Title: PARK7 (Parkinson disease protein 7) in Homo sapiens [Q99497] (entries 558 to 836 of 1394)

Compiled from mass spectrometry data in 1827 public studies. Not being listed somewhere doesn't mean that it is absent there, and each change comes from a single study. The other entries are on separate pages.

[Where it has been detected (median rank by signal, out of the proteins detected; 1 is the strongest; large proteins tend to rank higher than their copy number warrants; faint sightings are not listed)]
THP-1 macrophages (Homo sapiens with Vaccinia virus); #390 of 7200 (1 study)
placenta; #180 of 1600 (3 studies, 120 to 230)
fibroblastic foci; #200 of 2000 (2 studies, 200 to 210)
MDA-MB-468 cells; #340 of 5600 (5 studies, 190 to 610)
MOLT-4 cells; #340 of 5600 (2 studies, 180 to 510)
LNCaP-abl cells; #200 of 1900 (1 study)
OVSAHO cells; #320 of 5000 (1 study)
tumor-associated macrophages; #310 of 4700 (2 studies, 240 to 390)
NCH82 cells; #240 of 2600 (1 study)
umbilical vein endothelial cells; #300 of 4100 (6 studies, 130 to 590)
inner limiting membrane; #120 of 670 (1 study)
SW480 and SW620 cells; #280 of 3700 (1 study)
spleen; #260 of 3200 (1 study)
low-density neutrophils; #260 of 3200 (1 study)
MDA-MB-231 cells; #300 of 4100 (40 studies, middle half 190 to 490)
iPSC-derived neural cells; #430 of 8300 (1 study)
OV81.2 cells; #400 of 7200 (1 study)
meibomian gland carcinoma cells; #290 of 3800 (1 study)
ovarian carcinoma; #310 of 4400 (1 study)
cholangiocytes; #410 of 7500 (1 study)
A549-hACE2 cells (Homo sapiens with Severe acute respiratory syndrome coronavirus 2); #380 of 6700 (1 study)
KMS-34 cells; #320 of 4700 (1 study)
H1975 cells; #260 of 3000 (1 study)
CD4+ CAR-T cells; #340 of 5100 (1 study)
UM-UC-3 cells; #300 of 4100 (2 studies, 300 to 310)
luminal progenitor cells; #360 of 5800 (1 study)
T47D cells; #310 of 4300 (8 studies, middle half 190 to 490)
tumor pericytes; #350 of 5600 (1 study)
T-REx-293 cells; #400 of 7100 (2 studies, 230 to 570)
coronary artery; #140 of 880 (1 study)
skin mast cells; #260 of 2900 (1 study)
Huh7 cells (Homo sapiens with SARS coronavirus); #380 of 6500 (1 study)
iPSC-derived podocytes; #280 of 3400 (1 study)
A-498 cells; #350 of 5300 (2 studies, 250 to 440)
HT-1080 cells; #340 of 5000 (5 studies, 210 to 490)
CD8+ T cells; #230 of 2400 (4 studies, 110 to 350)
pluripotent stem cells; #360 of 5600 (1 study)
breast tumor; #270 of 3200 (9 studies, middle half 220 to 300)
breast; #230 of 2300 (6 studies, 140 to 350)
kidney tubular epithelial cells; #460 of 9200 (1 study)
MCF7-TR cells; #170 of 1300 (1 study)
HFFF2 cells (Homo sapiens with Human betaherpesvirus 5); #400 of 6800 (1 study)
fibroblasts (Homo sapiens with human cytomegalovirus); #390 of 6600 (1 study)
bone marrow mesenchymal stem cells; #310 of 4000 (3 studies, 120 to 1100)
monocytes (Homo sapiens with Zika virus); #260 of 2800 (1 study)
right atrial appendage; #310 of 3900 (1 study)
vertebra; #370 of 5700 (1 study)
hepatocyte spheroids; #280 of 3200 (3 studies, 260 to 340)
metastatic tumor; #220 of 2100 (1 study)
A549 cells (Homo sapiens with Human adenovirus C serotype 5); #370 of 5600 (1 study)
ascending colon; #240 of 2300 (1 study)
cytotrophoblast progenitor cells; #270 of 2900 (1 study)
liver; #340 of 4700 (21 studies, middle half 220 to 400)
WPMY-1 cells; #280 of 3100 (1 study)
intrahepatic cholangiocarcinoma cell lines; #260 of 2700 (1 study)
glomerulus; #200 of 1600 (6 studies, 140 to 730)
HMC3 cells; #450 of 8100 (2 studies, 170 to 730)
NCI-H1568 cells; #430 of 7200 (1 study)
nasal mucosa; #250 of 2400 (2 studies, 140 to 360)
HMy2.C1R cells; #440 of 7700 (1 study)
appendix; #230 of 2000 (1 study)
LS174T cells; #350 of 4700 (2 studies, 190 to 510)
HEK293T cells (Homo sapiens with Severe acute respiratory syndrome coronavirus 2); #370 of 5200 (1 study)
ALL-SIL cells; #290 of 3300 (1 study)
HaCaT cells; #240 of 2300 (10 studies, middle half 170 to 400)
iPSC-derived macrophages; #340 of 4500 (4 studies, 130 to 1800)
exocrine pancreas parenchyma; #250 of 2500 (1 study)
SiHa cells (Homo sapiens with Human papillomavirus type 16); #320 of 3900 (1 study)
BT-20 cells; #400 of 6000 (2 studies, 140 to 650)
intermediate monocytes; #330 of 4100 (1 study)
SK-N-BE(2) cells; #420 of 6600 (2 studies, 240 to 590)
cultured breast cell line; #430 of 6900 (1 study)
thrombus; #220 of 1800 (2 studies, 200 to 230)
gingival crevicular fluid; #150 of 880 (1 study)
tubulointerstitium; #190 of 1300 (1 study)
LN-229 cells; #280 of 2900 (1 study)
Patu-T cells; #270 of 2800 (1 study)
Ishikawa cells; #380 of 5400 (2 studies, 180 to 580)
astrocytes (Homo sapiens with Human immunodeficiency virus 1 with Severe acute respiratory syndrome coronavirus 2); #390 of 5600 (1 study)
NB1 cells; #480 of 8300 (2 studies, 430 to 530)
HFF-1 cells (Homo sapiens with Monkeypox virus); #290 of 3000 (1 study)
anus; #270 of 2600 (1 study)
NCI-H1975 cells; #390 of 5500 (2 studies, 320 to 460)
adipose-derived stem cells; #290 of 3100 (1 study)
epidermal keratinocytes; #290 of 2900 (3 studies, 210 to 1100)
RC-K8 cells; #470 of 7800 (1 study)
colon; #320 of 3500 (10 studies, middle half 240 to 530)
OCI cells; #290 of 2900 (1 study)
skull bone marrow; #360 of 4300 (1 study)
circulating osteoprogenitor cells; #290 of 2900 (1 study)
iPSC-derived endothelial cells; #450 of 6700 (1 study)
T cells; #340 of 3700 (7 studies, 53 to 730)
UMRC-2 cells; #270 of 2400 (1 study)
skin; #230 of 1800 (16 studies, middle half 190 to 290)
OCI-Ly1 cells; #500 of 7900 (1 study)
uterine fluid; #280 of 2400 (1 study)
macrophages; #340 of 3600 (2 studies, 240 to 430)
mature scar; #210 of 1400 (1 study)
gastric tumor tissue immune cells; #230 of 1600 (1 study)
colon organoids; #330 of 3300 (3 studies, 150 to 360)
kidney perfusate; #100 of 310 (1 study)
colon cancer cells; #440 of 6100 (1 study)
HCC827 cells; #380 of 4500 (2 studies, 270 to 490)
UPMD2 cells; #320 of 3200 (1 study)
mural thrombus; #240 of 1700 (1 study)
carotid atherosclerotic plaque; #320 of 3000 (2 studies, 190 to 440)
peripheral nerve; #120 of 450 (1 study)
92-1 cells; #320 of 2900 (1 study)
skin epidermis; #90 of 240 (1 study)
Huh7 cells (Homo sapiens with MERS coronavirus); #480 of 6900 (1 study)
KBM-7 cells; #510 of 7500 (1 study)
iPSC-derived neural stem cells (Homo sapiens with Dengue virus); #230 of 1500 (1 study)
gingiva; #220 of 1400 (1 study)
dermis; #280 of 2300 (3 studies, 270 to 630)
H1688 cells; #280 of 2200 (1 study)
HCT-15 cells; #460 of 5900 (2 studies, 71 to 840)
GP2d cells; #470 of 6200 (1 study)
MRC-5 cells; #350 of 3500 (3 studies, 330 to 450)
jejunal enteroids; #490 of 6700 (1 study)
ARPE-19 cells; #480 of 6600 (2 studies, 140 to 830)
bile; #270 of 2000 (2 studies, 250 to 290)
fibroblasts (Homo sapiens with Murine respirovirus); #510 of 7300 (1 study)
IGROV1 cells; #430 of 5200 (1 study)
T24 cells; #330 of 3000 (3 studies, 69 to 420)
EA.hy926 cells; #530 of 7900 (2 studies, 230 to 830)
iPSC-derived cortical neurons; #440 of 5500 (2 studies, 300 to 590)
cartilage; #150 of 620 (1 study)
HCC38 cells; #190 of 960 (1 study)
H292 cells; #250 of 1700 (1 study)
left atrial appendage; #280 of 2200 (1 study)
U2OS cells; #420 of 4800 (20 studies, middle half 240 to 650)
peripheral blood AML blasts; #450 of 5500 (1 study)
BT12 cells; #300 of 2400 (1 study)
cardiac microtissue; #350 of 3300 (1 study)
oral squamous cell carcinoma; #420 of 4600 (1 study)
A549 cells (Homo sapiens with Simian adenovirus Y25 with Severe acute respiratory syndrome coronavirus 2); #490 of 6400 (1 study)
liver sinusoidal endothelial cells; #510 of 6800 (1 study)
sural nerve; #190 of 920 (1 study)
gingival fibroblasts (Homo sapiens with Human alphaherpesvirus 1); #450 of 5200 (1 study)
internal thoracic artery endothelial cells; #340 of 3000 (1 study)
K029A cells; #510 of 6600 (1 study)
mitral valve; #340 of 3000 (1 study)
COR-L24 cells; #580 of 8500 (1 study)
MNT-1 cells; #470 of 5800 (2 studies, 230 to 720)
drain fluid; #240 of 1500 (1 study)
dermal microvascular endothelial cells; #510 of 6700 (2 studies, 220 to 800)
monocyte-derived macrophages; #410 of 4300 (9 studies, middle half 190 to 580)
gastric tumor tissue; #240 of 1500 (1 study)
limbal epithelial stem cells; #400 of 4100 (1 study)
pancreatic tumor stroma; #280 of 1900 (1 study)
amnion; #290 of 2100 (1 study)
BT-474 cells; #480 of 5800 (4 studies, 180 to 770)
endometrial stromal cells; #230 of 1300 (1 study)
ileum; #380 of 3500 (1 study)
TEX cells; #520 of 6800 (1 study)
iris; #340 of 2800 (1 study)
ERα-CALUX cells; #440 of 4700 (1 study)
pancreatic β-like cell spheroids; #310 of 2400 (1 study)
sonicate fluid; #280 of 1900 (2 studies, 95 to 460)
RH36 cells; #420 of 4300 (1 study)
chorionic villus; #170 of 680 (1 study)
RT-112 cells; #330 of 2600 (2 studies, 180 to 480)
OE33 cells; #440 of 4600 (2 studies, 350 to 540)
iPS cells; #380 of 3400 (5 studies, 220 to 450)
RERF-LC-KJ cells; #380 of 3300 (1 study)
SNU-C5 cells (Homo sapiens with Escherichia coli); #630 of 9100 (1 study)
Burkitt lymphoma tumor; #460 of 4900 (1 study)
liver spheroids; #400 of 3700 (2 studies, 360 to 440)
Huh7 cells (Homo sapiens with Dengue virus); #280 of 1800 (1 study)
olfactory neuroepithelial cells; #360 of 2900 (1 study)
organotypic epidermis; #550 of 6700 (1 study)
MKL-1 cells (Homo sapiens with Merkel cell polyomavirus); #420 of 3900 (1 study)
HFFF-TERT fibroblasts (Homo sapiens with Human betaherpesvirus 5); #560 of 7000 (2 studies, 410 to 720)
AMO-1 cells; #420 of 3900 (2 studies, 340 to 500)
3D intestinal model (Homo sapiens with Entamoeba histolytica); #240 of 1200 (1 study)
iPSC-derived neural stem cells; #260 of 1500 (1 study)
triple-negative breast cancer cells; #320 of 2300 (1 study)
pancreatic tumor epithelium; #390 of 3200 (1 study)
skeletal muscle fibers; #320 of 2200 (7 studies, 100 to 850)
PNT1A cells; #500 of 5300 (1 study)
distal colon; #270 of 1600 (1 study)
KYSE-270 cells; #630 of 8300 (1 study)
SNU-C5 cells; #620 of 8000 (1 study)
neuroblastoma cells; #280 of 1600 (3 studies, 180 to 330)
metastatic pancreatic ductal adenocarcinoma tumor; #580 of 7000 (1 study)
Hs 578T cells; #520 of 5600 (2 studies, 380 to 670)
vestibular schwannoma; #160 of 530 (1 study)
surgical drain fluid; #290 of 1700 (1 study)
testis; #440 of 3900 (2 studies, 210 to 670)
Tig120 fibroblasts; #420 of 3500 (1 study)
GSC456 glioblastoma stem cells; #600 of 7000 (1 study)
lung alveoli; #300 of 1700 (1 study)
Panc 10.05 cells; #530 of 5500 (1 study)
proximal colon; #280 of 1600 (1 study)
skeletal muscle organoids; #220 of 920 (1 study)
BJ fibroblasts; #360 of 2500 (1 study)
occipital artery; #470 of 4200 (1 study)
ventricular zone; #370 of 2600 (1 study)
KCNR cells; #680 of 8700 (1 study)
pelvis; #540 of 5400 (1 study)
SF188 cells; #380 of 2800 (1 study)
pancreatic stroma; #330 of 2000 (1 study)
HFF-1 cells (Homo sapiens with Human betaherpesvirus 5); #520 of 5100 (1 study)
3D intestinal model; #240 of 1100 (1 study)
aortic smooth muscle cells; #540 of 5300 (1 study)
renal proximal tubular epithelial cells (Homo sapiens with BK polyomavirus); #640 of 7500 (1 study)
iPSC-derived neural stem cells (Homo sapiens with Zika virus); #290 of 1500 (1 study)
decidua; #320 of 1900 (1 study)
fibroblasts; #560 of 5700 (6 studies, 420 to 960)
ES-2 cells; #520 of 4800 (1 study)
imBMEP-A cells; #440 of 3500 (1 study)
cortical plate; #380 of 2600 (1 study)
colorectal adenoma; #540 of 5200 (2 studies, 290 to 790)
gastric tumor stroma; #300 of 1500 (1 study)
B cells; #400 of 2900 (3 studies, 220 to 510)
bone marrow stromal stem cells; #460 of 3700 (1 study)
embryonic stem cells; #630 of 7100 (6 studies, 84 to 2900)
endothelial cells; #390 of 2700 (2 studies, 180 to 600)
abdominal aorta; #180 of 600 (1 study)
SK-HEP-1 cells; #460 of 3600 (1 study)
mesenchymal stem cells; #530 of 4800 (4 studies, 180 to 1400)
kidney tubules; #540 of 5000 (1 study)
SW1710 cells; #380 of 2500 (1 study)
cerebellar cortex; #260 of 1100 (2 studies, 66 to 450)
mammary gland; #240 of 950 (1 study)
IMR-90 cells; #670 of 7500 (1 study)
bronchoalveolar lavage fluid (Homo sapiens with Severe acute respiratory syndrome coronavirus 2); #210 of 720 (1 study)
HEK293T cells (Homo sapiens with Human immunodeficiency virus 2); #220 of 820 (1 study)
carotid artery; #270 of 1200 (2 studies, 95 to 450)
cervical squamous cell carcinoma cells; #620 of 6300 (1 study)
MDA-MB-231-LM2 cells; #590 of 5600 (1 study)
CuFi-5 cells; #480 of 3700 (1 study)
jaw bone; #110 of 190 (1 study)
HSC-6 cells; #450 of 3200 (1 study)
renal proximal tubular epithelial cells; #690 of 7500 (1 study)
A673 cells; #610 of 5900 (2 studies, 500 to 720)
vagina (microbial community with Homo sapiens); #180 of 520 (1 study)
outer annulus fibrosus; #310 of 1500 (1 study)
diffuse intrinsic pontine glioma cells; #410 of 2600 (1 study)
B-ALL cells; #350 of 1800 (1 study)
HSMM-C3 cells; #520 of 4100 (1 study)
iPSC-derived cardiac cells; #680 of 6800 (1 study)
OMM2.3 cells; #480 of 3300 (1 study)
jejunal mucosa; #670 of 6400 (1 study)
iPSC-derived neuronal cells; #730 of 7600 (1 study)
MO3.13 cells; #360 of 1800 (4 studies, 95 to 480)
bladder cancer cell lines; #580 of 4900 (1 study)
epidermis; #360 of 1900 (5 studies, 150 to 810)
placental villi (Homo sapiens with Zika virus); #480 of 3200 (1 study)
terminal ileum; #330 of 1500 (1 study)
EGI-1 cells; #650 of 5800 (1 study)
ovarian clear cell carcinoma cells; #670 of 6100 (1 study)
NCI-H292 cells; #390 of 2000 (1 study)
JJN-3 cells; #800 of 8400 (1 study)
mammary epithelial and breast cancer cell lines; #570 of 4300 (1 study)
ACH-3P cells; #440 of 2600 (1 study)
HaCaT cells (Homo sapiens with Human alphaherpesvirus 1); #660 of 5800 (1 study)
esophageal epithelium; #440 of 2500 (1 study)
MEL202 R625G-DEG cells; #780 of 7900 (1 study)
naive pluripotent stem cells; #570 of 4300 (1 study)
SU.86.86 cells; #780 of 7900 (1 study)
MAST109 cells; #820 of 8700 (1 study)
urothelial cells; #770 of 7500 (1 study)
blood serum; #280 of 980 (2 studies, 170 to 380)
NALM-6 cells; #800 of 8100 (1 study)
jejunal enterocytes; #700 of 6200 (1 study)
IMR-32 cells; #500 of 3200 (1 study)
urothelial cells (Homo sapiens with BK polyomavirus); #780 of 7500 (1 study)
placental villi; #510 of 3200 (1 study)
SiHa cells; #340 of 1400 (1 study)
vertebra bone marrow; #670 of 5400 (1 study)
pelvis bone marrow; #670 of 5500 (1 study)
articular cartilage; #570 of 3800 (2 studies, 130 to 1000)
breast lobules; #280 of 900 (1 study)
CaOV3 cells; #660 of 5000 (1 study)
glioma stem cells; #780 of 7000 (3 studies, 230 to 1400)
temporal artery; #610 of 4200 (1 study)
midbrain organoids; #620 of 4400 (2 studies, 390 to 850)
myotubes; #470 of 2500 (3 studies, 140 to 490)